## PACRGL – PACRG-like protein, Homo sapiens

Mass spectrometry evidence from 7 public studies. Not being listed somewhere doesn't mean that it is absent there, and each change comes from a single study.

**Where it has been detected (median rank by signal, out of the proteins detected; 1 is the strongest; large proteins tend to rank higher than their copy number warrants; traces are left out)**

- testis	no. 3100 of 5700 (1 study)
- Merkel cell carcinoma xenograft tumor (Homo sapiens with Mus musculus)	no. 6600 of 11000 (1 study)

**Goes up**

- human HT-1080 fibrosarcoma cells | elesclomol with CuCl2 vs vehicle (DMSO) | 1.5× (n=3)

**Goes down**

- embryoid bodies differentiated from human HS980 embryonic stem cells vs human HS980 embryonic stem cells | embryoid body differentiation vs undifferentiated stem cells | 1.4× (n=3)

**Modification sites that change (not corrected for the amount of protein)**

- S47 phosphorylation (Q8N7B6): human retinal pigment epithelial cells | USP7 inhibitor (2 h) vs untreated | 1.6× lower (n=3)
- S47 phosphorylation (Q8N7B6): human retinal pigment epithelial cells | USP7 inhibitor (4 h) vs untreated | 1.7× lower (n=2)
- S47 phosphorylation (Q8N7B6): human SW837 colorectal cancer cells | MRTX1257 (72 h) vs DMSO | 1.4× higher (n=4)
- S97 phosphorylation (Q8N7B6): human BL-2 Burkitt lymphoma cells | 30 min anti-IgM stimulation vs unstimulated, both with DMSO solvent | 4.2× higher (n=2)